**Hsc70 protein (hspa1l.S) in Xenopus laevis [Q8AVE2]**

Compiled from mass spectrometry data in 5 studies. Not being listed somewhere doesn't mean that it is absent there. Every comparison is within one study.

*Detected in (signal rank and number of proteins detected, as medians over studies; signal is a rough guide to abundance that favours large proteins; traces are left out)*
• D11 blastomere; rank 65 of 430 (1 study)
• blastomeres; rank 33 of 100 (1 study)
• animal cap blastomeres; rank 240 of 740 (1 study)
• oocytes; rank 780 of 5100 (1 study)

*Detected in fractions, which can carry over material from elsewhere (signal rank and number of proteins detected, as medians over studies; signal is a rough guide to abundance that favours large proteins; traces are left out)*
• D11 blastomere, aspirated subcellular portion; rank 51 of 1200 (1 study)
• egg extract, sucrose gradient fraction; rank 550 of 2000 (1 study)